Arf-GAP with GTPase, ANK repeat and PH domain-containing protein 3 (AGAP3), Sus scrofa

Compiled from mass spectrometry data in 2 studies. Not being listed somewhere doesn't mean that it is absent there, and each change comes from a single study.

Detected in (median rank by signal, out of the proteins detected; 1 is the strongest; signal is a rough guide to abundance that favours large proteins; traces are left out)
- caudate nucleus: no. 1200 of 5100 (1 study)
- cerebral cortex: no. 2300 of 4600 (1 study)
- pituitary gland: no. 4100 of 6400 (1 study)